## Yeast gid4 deletion versus wild type on glucose: whole-cell proteome

Gid4 is the substrate receptor of the GID ubiquitin ligase that recognises proteins bearing N-terminal proline degrons. It is best known for triggering degradation of gluconeogenic enzymes such as malate dehydrogenase 2 and fructose-1,6-bisphosphatase when yeast return to glucose. Here cells lacking gid4 were compared with wild type, both growing on glucose.

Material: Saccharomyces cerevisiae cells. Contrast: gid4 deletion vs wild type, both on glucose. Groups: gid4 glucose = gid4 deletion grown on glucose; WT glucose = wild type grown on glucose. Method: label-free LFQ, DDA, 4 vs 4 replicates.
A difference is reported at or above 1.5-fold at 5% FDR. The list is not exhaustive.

Of 2835 proteins compared, 6 were higher and 2 lower in “gid4 glucose” than in “WT glucose”.

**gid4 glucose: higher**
• MDH2 Malate dehydrogenase, cytoplasmic — 3.8x, q=6e-07
• MAE1 NAD-dependent malic enzyme, mitochondrial — 2x, q=4e-06
• OAC1 Mitochondrial oxaloacetate transport protein — 2x, q=0.02
• BAT2 Branched-chain-amino-acid aminotransferase, cytosolic — 1.9x, q=0.0001
• SER3 D-3-phosphoglycerate dehydrogenase 1 — 1.6x, q=0.02
• LSC2 Succinate--CoA ligase [ADP-forming] subunit beta, mitochondrial — 1.5x, q=0.01

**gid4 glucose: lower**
• RGI1 Respiratory growth induced protein 1 — 6x, q=0.02
• DIC1 Mitochondrial dicarboxylate transporter — 1.6x, q=0.02

Very few proteins change, and cytosolic malate dehydrogenase (MDH2), a classic Gid4-dependent substrate, shows the largest rise. Several other rises are mitochondrial carbon-metabolism proteins such as malic enzyme, the oxaloacetate carrier and succinyl-CoA ligase, while respiratory-growth-induced protein RGI1 falls.